# PF3D7_0825500 – Protein KRI1, putative, Plasmodium falciparum [Q8IB88]

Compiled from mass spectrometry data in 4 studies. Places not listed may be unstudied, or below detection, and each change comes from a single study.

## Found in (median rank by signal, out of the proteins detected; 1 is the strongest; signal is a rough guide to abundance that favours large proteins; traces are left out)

gametocytes	rank 1200 of 4300 (1 study)
asexual blood stage (Plasmodium falciparum with Homo sapiens)	rank 1500 of 5900 (1 study)
cultured cells	rank 1400 of 3800 (2 studies, 1100 to 1700)
cultured cells (Plasmodium falciparum with Homo sapiens)	rank 1400 of 2500 (1 study)

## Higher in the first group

DPL deletion vs wild type, day 9, in Plasmodium falciparum IGP2 gametocytes in cultured human red blood cells: 1.6× (n=4)